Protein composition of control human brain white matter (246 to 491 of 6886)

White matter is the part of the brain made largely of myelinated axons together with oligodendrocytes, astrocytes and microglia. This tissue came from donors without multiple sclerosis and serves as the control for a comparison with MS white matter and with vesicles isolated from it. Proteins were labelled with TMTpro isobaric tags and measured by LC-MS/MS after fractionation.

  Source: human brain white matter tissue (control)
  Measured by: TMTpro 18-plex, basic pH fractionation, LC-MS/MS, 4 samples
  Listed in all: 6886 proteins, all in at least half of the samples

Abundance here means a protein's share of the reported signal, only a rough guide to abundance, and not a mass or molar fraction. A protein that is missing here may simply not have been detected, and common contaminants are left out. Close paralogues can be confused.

| Symbol | Description | Abundance (ppm) |
| --- | --- | --- |
| NCKAP1 | Nck-associated protein 1 | 680 |
| CCT5 | T-complex protein 1 subunit epsilon | 680 |
| FKBP4 | Peptidyl-prolyl cis-trans isomerase FKBP4 | 680 |
| AP2A2 | AP-2 complex subunit alpha-2 | 680 |
| PARK7 | Parkinson disease protein 7 | 680 |
| CALR | Calreticulin | 670 |
| HSPA4L | Heat shock 70 kDa protein 4L | 670 |
| NDUFS2 | NADH dehydrogenase [ubiquinone] iron-sulfur protein 2, mitochondrial | 670 |
| SIRPA | Tyrosine-protein phosphatase non-receptor type substrate 1 | 670 |
| PFN1 | Profilin-1 | 670 |
| CLASP2 | CLIP-associating protein 2 | 660 |
| HSP90B1 | Endoplasmin | 660 |
| CD9 | CD9 antigen | 660 |
| ATP5PB | ATP synthase peripheral stalk subunit b, mitochondrial | 660 |
| PC | Pyruvate carboxylase, mitochondrial | 660 |
| IDH3A | Isocitrate dehydrogenase [NAD] subunit alpha, mitochondrial | 660 |
| PRKCA | Protein kinase C alpha type | 650 |
| RHOA | Transforming protein RhoA | 650 |
| RAB3C | Ras-related protein Rab-3C | 650 |
| PRDX2 | Peroxiredoxin-2 | 650 |
| UBR4 | E3 ubiquitin-protein ligase UBR4 | 650 |
| SEPTIN3 | Neuronal-specific septin-3 | 640 |
| ABAT | 4-aminobutyrate aminotransferase, mitochondrial | 640 |
| FGB | Fibrinogen beta chain | 640 |
| SEPTIN2 | Septin-2 | 630 |
| CCT4 | T-complex protein 1 subunit delta | 630 |
| SERPINA1 | Alpha-1-antitrypsin | 630 |
| SLC1A2 | Amino acid transporter | 630 |
| SDHA | Succinate dehydrogenase [ubiquinone] flavoprotein subunit, mitochondrial | 620 |
| TOMM70 | Mitochondrial import receptor subunit TOM70 | 620 |
| FGA | Fibrinogen alpha chain | 620 |
| SLC25A11 | Mitochondrial 2-oxoglutarate/malate carrier protein | 620 |
| SEPTIN5 | Septin-5 | 620 |
| TMOD2 | Tropomodulin-2 | 610 |
| NDRG2 | Protein NDRG2 | 610 |
| SLC25A22 | Mitochondrial glutamate carrier 1 | 610 |
| ATP5PO | ATP synthase peripheral stalk subunit OSCP, mitochondrial | 610 |
| IPO5 | Importin-5 | 600 |
| CCT8 | T-complex protein 1 subunit theta | 600 |
| CCT3 | T-complex protein 1 subunit gamma | 600 |
| SEPTIN4 | Septin-4 | 600 |
| TUBB | Tubulin beta chain | 600 |
| HADHB | Trifunctional enzyme subunit beta, mitochondrial | 580 |
| VPS13C | Intermembrane lipid transfer protein VPS13C | 580 |
| SUCLG1 | Succinate--CoA ligase [ADP/GDP-forming] subunit alpha, mitochondrial | 580 |
| ATIC | Bifunctional purine biosynthesis protein ATIC | 580 |
| ALDH1A1 | Aldehyde dehydrogenase 1A1 | 580 |
| MVP | Major vault protein | 580 |
| A0A6Q8PH06 | Tripartite motif-containing protein 2 | 570 |
| DLAT | Dihydrolipoyllysine-residue acetyltransferase component of pyruvate dehydrogenase complex, mitochondrial | 570 |
| ALDH5A1 | Succinate-semialdehyde dehydrogenase, mitochondrial | 570 |
| GANAB | Neutral alpha-glucosidase AB | 570 |
| ALDH1L1 | Cytosolic 10-formyltetrahydrofolate dehydrogenase | 570 |
| TCP1 | T-complex protein 1 subunit alpha | 570 |
| AMPH | Amphiphysin | 570 |
| MAP4 | Microtubule-associated protein | 570 |
| VARS1 | Valine--tRNA ligase | 570 |
| PPA1 | Inorganic pyrophosphatase | 570 |
| YWHAB | 14-3-3 protein beta/alpha | 570 |
| DPYSL3 | Dihydropyrimidinase-related protein 3 | 560 |
| DPP6 | Dipeptidyl aminopeptidase-like protein 6 | 560 |
| RAB2A | Ras-related protein Rab-2A | 560 |
| CANX | Calnexin | 560 |
| SEPTIN9 | Septin-9 | 560 |
| ATL1 | Atlastin-1 | 560 |
| GSTM2 | Glutathione S-transferase Mu 2 | 560 |
| HNRNPK | Heterogeneous nuclear ribonucleoprotein K | 560 |
| SUCLA2 | Succinate--CoA ligase | 560 |
| ACTR3 | Actin-related protein 3 | 550 |
| CLIC4 | Chloride intracellular channel protein 4 | 550 |
| HPCA | Neuron-specific calcium-binding protein hippocalcin | 550 |
| HP | Haptoglobin | 550 |
| YWHAG | 14-3-3 protein gamma | 550 |
| ACAA2 | 3-ketoacyl-CoA thiolase, mitochondrial | 550 |
| PI4KA | Phosphatidylinositol 4-kinase alpha | 550 |
| MAG | Myelin-associated glycoprotein | 550 |
| LAMB2 | Laminin subunit beta-2 | 540 |
| PYGM | Glycogen phosphorylase, muscle form | 540 |
| PPP3R1 | Calcineurin subunit B type 1 | 540 |
| ACTA2 | Actin, aortic smooth muscle | 540 |
| FGG | Fibrinogen gamma chain | 540 |
| ATP2B4 | Plasma membrane calcium-transporting ATPase 4 | 540 |
| DCTN2 | Dynactin subunit 2 | 540 |
| VPS35 | Vacuolar protein sorting-associated protein 35 | 530 |
| SKP1 | S-phase kinase-associated protein 1 | 530 |
| PDXK | Pyridoxal kinase | 530 |
| RPH3A | Rabphilin-3A | 530 |
| ENPP6 | Glycerophosphocholine cholinephosphodiesterase ENPP6 | 530 |
| VCL | Vinculin | 520 |
| AHNAK2 | Protein AHNAK2 | 520 |
| GPD2 | Glycerol-3-phosphate dehydrogenase, mitochondrial | 520 |
| PDCD6IP | Programmed cell death 6-interacting protein | 520 |
| SYNGAP1 | Ras/Rap GTPase-activating protein SynGAP | 520 |
| CCT6A | T-complex protein 1 subunit zeta | 520 |
| CYRIB | CYFIP-related Rac1 interactor B | 520 |
| EEF1B2 | Elongation factor 1-beta | 520 |
| ECHS1 | Enoyl-CoA hydratase, mitochondrial | 520 |
| PHYHIPL | Phytanoyl-CoA hydroxylase-interacting protein-like | 520 |
| COX4I1 | Cytochrome c oxidase subunit 4 isoform 1, mitochondrial | 520 |
| PAFAH1B1 | Platelet-activating factor acetylhydrolase IB subunit beta | 520 |
| ATP6V0A1 | V-type proton ATPase 116 kDa subunit a 1 | 520 |
| SEPTIN11 | Septin | 520 |
| ACTR1A | Alpha-centractin | 520 |
| NCAN | Neurocan core protein | 510 |
| FMNL2 | Formin-like protein 2 | 510 |
| CAP2 | Adenylyl cyclase-associated protein 2 | 510 |
| RNH1 | Ribonuclease inhibitor | 510 |
| CDC42 | Cell division control protein 42 homolog | 510 |
| FLNC | Filamin-C | 510 |
| PGM1 | Phosphoglucomutase-1 | 510 |
| RAB10 | Ras-related protein Rab-10 | 510 |
| EPRS1 | Bifunctional glutamate/proline--tRNA ligase | 510 |
| PDHA1 | Pyruvate dehydrogenase E1 component subunit alpha, somatic form, mitochondrial | 510 |
| OMG | Oligodendrocyte-myelin glycoprotein | 510 |
| PHGDH | D-3-phosphoglycerate dehydrogenase | 510 |
| HSD17B4 | Peroxisomal multifunctional enzyme type 2 | 510 |
| OGDHL | 2-oxoglutarate dehydrogenase-like, mitochondrial | 510 |
| PRKAR2B | cAMP-dependent protein kinase type II-beta regulatory subunit | 500 |
| AKR1B1 | Aldo-keto reductase family 1 member B1 | 500 |
| AAK1 | AP2-associated protein kinase 1 | 500 |
| DDX1 | ATP-dependent RNA helicase DDX1 | 500 |
| MAOB | Amine oxidase [flavin-containing] B | 500 |
| MAP2K1 | Dual specificity mitogen-activated protein kinase kinase 1 | 500 |
| SPTBN4 | Spectrin beta chain, non-erythrocytic 4 | 500 |
| HNRNPU | Heterogeneous nuclear ribonucleoprotein U | 500 |
| AGL | Glycogen debranching enzyme | 500 |
| CAP1 | Adenylyl cyclase-associated protein 1 | 500 |
| HUWE1 | E3 ubiquitin-protein ligase HUWE1 | 490 |
| COX6B1 | Cytochrome c oxidase subunit 6B1 | 490 |
| SBF1 | Myotubularin-related protein 5 | 490 |
| L1CAM | Neural cell adhesion molecule L1 | 490 |
| NAPG | Gamma-soluble NSF attachment protein | 490 |
| ACAT1 | Acetyl-CoA acetyltransferase, mitochondrial | 490 |
| GSTO1 | Glutathione S-transferase omega-1 | 490 |
| WDR1 | WD repeat-containing protein 1 | 490 |
| KIF21A | Kinesin-like protein KIF21A | 490 |
| PRDX5 | Peroxiredoxin-5, mitochondrial | 480 |
| ACADVL | Very long-chain specific acyl-CoA dehydrogenase, mitochondrial | 480 |
| PSD3 | PH and SEC7 domain-containing protein 3 | 480 |
| CRYM | Ketimine reductase mu-crystallin | 480 |
| CYC1 | Cytochrome c1, heme protein, mitochondrial | 480 |
| GNG3 | Guanine nucleotide-binding protein G(I)/G(S)/G(O) subunit gamma-3 | 480 |
| YWHAQ | 14-3-3 protein theta | 480 |
| EEA1 | Early endosome antigen 1 | 480 |
| PDIA3 | Protein disulfide-isomerase A3 | 480 |
| ROCK2 | Rho-associated protein kinase 2 | 480 |
| EIF4A2 | Eukaryotic initiation factor 4A-II | 480 |
| OXR1 | Oxidation resistance protein 1 | 480 |
| H2AX | Histone H2AX | 480 |
| ADD3 | Gamma-adducin | 480 |
| PAK2 | Serine/threonine-protein kinase PAK 2 | 470 |
| ACSL6 | Long-chain-fatty-acid--CoA ligase 6 | 470 |
| NDUFA9 | NADH dehydrogenase [ubiquinone] 1 alpha subcomplex subunit 9, mitochondrial | 470 |
| GAP43 | Neuromodulin | 470 |
| RAP1GDS1 | Rap1 GTPase-GDP dissociation stimulator 1 | 470 |
| DCLK1 | Serine/threonine-protein kinase DCLK1 | 470 |
| ATP6V1C1 | V-type proton ATPase subunit C 1 | 470 |
| DLG4 | DLG4 protein | 470 |
| PCLO | Protein piccolo | 470 |
| LSAMP | Limbic system-associated membrane protein | 470 |
| DYNLL1 | Dynein light chain 1, cytoplasmic | 470 |
| MAPRE3 | Microtubule-associated protein RP/EB family member 3 | 460 |
| ITSN1 | Intersectin-1 | 460 |
| LAMA2 | Laminin subunit alpha-2 | 460 |
| PLEKHB1 | Pleckstrin homology domain-containing family B member 1 | 460 |
| NDUFA10 | NADH dehydrogenase [ubiquinone] 1 alpha subcomplex subunit 10, mitochondrial | 460 |
| PCBP1 | Poly(rC)-binding protein 1 | 460 |
| COX5A | Cytochrome c oxidase subunit 5A, mitochondrial | 460 |
| DDB1 | DNA damage-binding protein 1 | 460 |
| SOD2 | Superoxide dismutase [Mn], mitochondrial | 460 |
| CAPN1 | Calpain-1 catalytic subunit | 460 |
| NDRG1 | Protein NDRG1 | 460 |
| CA1 | Carbonic anhydrase 1 | 460 |
| TBC1D24 | TBC1 domain family member 24 | 460 |
| PLXNA4 | Plexin-A4 | 450 |
| DIP2B | Disco-interacting protein 2 homolog B | 450 |
| PURA | Transcriptional activator protein Pur-alpha | 450 |
| CYCS | Cytochrome c | 450 |
| ANLN | Anillin | 450 |
| CAPN2 | Calpain-2 catalytic subunit | 450 |
| IGKC | Immunoglobulin kappa constant | 450 |
| DARS1 | Aspartate--tRNA ligase, cytoplasmic | 450 |
| TRAP1 | Heat shock protein 75 kDa, mitochondrial | 450 |
| BDH1 | D-beta-hydroxybutyrate dehydrogenase, mitochondrial | 450 |
| AFG3L2 | Mitochondrial inner membrane m-AAA protease component AFG3L2 | 450 |
| KTN1 | Kinectin | 450 |
| AK1 | Adenylate kinase isoenzyme 1 | 450 |
| COL6A3 | Collagen alpha-3(VI) chain | 450 |
| TRIO | Triple functional domain protein | 450 |
| XRCC6 | X-ray repair cross-complementing protein 6 | 450 |
| NARS1 | Asparagine--tRNA ligase, cytoplasmic | 450 |
| ERMN | Ermin | 450 |
| PSMD1 | 26S proteasome non-ATPase regulatory subunit 1 | 450 |
| GARS1 | Diadenosine tetraphosphate synthetase | 450 |
| NAPA | Alpha-soluble NSF attachment protein | 450 |
| HNRNPR | Heterogeneous nuclear ribonucleoprotein R | 450 |
| SGIP1 | SH3-containing GRB2-like protein 3-interacting protein 1 | 450 |
| ARHGDIA | Rho GDP-dissociation inhibitor 1 | 440 |
| DPYSL4 | Dihydropyrimidinase-related protein 4 | 440 |
| SEPTIN8 | Septin | 440 |
| STX1A | Syntaxin-1A | 440 |
| ITPR1 | Inositol 1,4,5-trisphosphate receptor type 1 | 440 |
| IGHA1 | Immunoglobulin heavy constant alpha 1 | 440 |
| PFN2 | Profilin | 440 |
| LAP3 | Cytosol aminopeptidase | 440 |
| FARSB | Phenylalanine--tRNA ligase beta subunit | 440 |
| ADAM22 | Disintegrin and metalloproteinase domain-containing protein 22 | 440 |
| PRKCB | Protein kinase C beta type | 440 |
| LETM1 | Mitochondrial proton/calcium exchanger protein | 440 |
| AHCY | Adenosylhomocysteinase | 440 |
| SNCG | Gamma-synuclein | 440 |
| UQCRB | Cytochrome b-c1 complex subunit 7 | 440 |
| XRCC5 | X-ray repair cross-complementing protein 5 | 440 |
| CADM3 | Cell adhesion molecule 3 | 440 |
| LTA4H | Leukotriene A-4 hydrolase | 440 |
| TXN | Thioredoxin | 440 |
| AKR1A1 | Aldo-keto reductase family 1 member A1 | 440 |
| DHX9 | ATP-dependent RNA helicase A | 430 |
| USP5 | Ubiquitin carboxyl-terminal hydrolase 5 | 430 |
| MTHFD1 | C-1-tetrahydrofolate synthase, cytoplasmic | 430 |
| HTT | Huntingtin | 430 |
| RTN1 | Reticulon-1 | 430 |
| RAB3GAP2 | Rab3 GTPase-activating protein non-catalytic subunit | 430 |
| RAB3A | Ras-related protein Rab-3A | 430 |
| SELENBP1 | Methanethiol oxidase | 430 |
| CPLX1 | Complexin-1 | 430 |
| PHB2 | Prohibitin-2 | 430 |
| AP1B1 | AP-1 complex subunit beta-1 | 430 |
| IQSEC1 | IQ motif and SEC7 domain-containing protein 1 | 430 |
| CAPZA2 | F-actin-capping protein subunit alpha-2 | 420 |
| DYNLL2 | Dynein light chain 2, cytoplasmic | 420 |
| ACACA | Acetyl-CoA carboxylase 1 | 420 |
| MYO6 | Unconventional myosin-6 | 420 |
| INF2 | Inverted formin-2 | 420 |
| SLC12A5 | Solute carrier family 12 member 5 | 420 |
| WDR7 | WD repeat-containing protein 7 | 420 |
| DNM3 | Dynamin-3 | 420 |
| LMNA | Prelamin-A/C | 420 |
| PCMT1 | Protein-L-isoaspartate(D-aspartate) O-methyltransferase | 420 |
| RTN3 | Reticulon-3 | 420 |
| GSTM3 | Glutathione S-transferase Mu 3 | 420 |
| CCT2 | T-complex protein 1 subunit beta | 420 |
| CAPZB | F-actin-capping protein subunit beta | 420 |
| LANCL1 | Glutathione S-transferase LANCL1 | 420 |
| NTM | Neurotrimin | 420 |
| ADD1 | Alpha-adducin | 420 |